== PEPR1 – Leucine-rich repeat receptor-like protein kinase PEPR1, Arabidopsis thaliana ==

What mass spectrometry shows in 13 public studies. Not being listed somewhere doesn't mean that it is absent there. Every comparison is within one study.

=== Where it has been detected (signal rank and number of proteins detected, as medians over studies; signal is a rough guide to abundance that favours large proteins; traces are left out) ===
- seedling	no. 1900 of 6100 (3 studies, 1100 to 2900)
- whole plant	no. 3300 of 10000 (1 study)
- seed	no. 3100 of 7800 (1 study)
- cultured cells	no. 2900 of 5100 (2 studies, 1300 to 4500)
- root	no. 3500 of 7100 (2 studies, 2600 to 4500)

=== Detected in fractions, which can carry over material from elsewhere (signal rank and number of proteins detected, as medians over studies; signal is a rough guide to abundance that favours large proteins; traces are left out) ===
- root, plasma membrane	no. 1100 of 4800 (1 study)

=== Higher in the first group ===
- seeds of Arabidopsis thaliana accession Cvi-0 vs seeds of Arabidopsis thaliana accession Col-0; Cvi-0 vs Col-0, imbibed seeds, monosomal fraction: 3.5× (n=3)
- seeds of Arabidopsis thaliana accession Cvi-0 vs seeds of Arabidopsis thaliana accession Col-0; Cvi-0 vs Col-0, imbibed seeds, polysomal fraction: 2.5× (n=3)
- Arabidopsis thaliana Col-0 plants; nitrogen starvation vs control with nitrogen: quantified only in nitrogen starvation (n=4)

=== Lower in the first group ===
- Arabidopsis thaliana suspension cell cultures; phosphite vs phosphate-starved: quantified only in starved (n=4)
- whole seedlings of Arabidopsis thaliana Col-0 grown 3 days in the dark; 72 h white light vs 0 h (etiolated): 1.5× (n=3)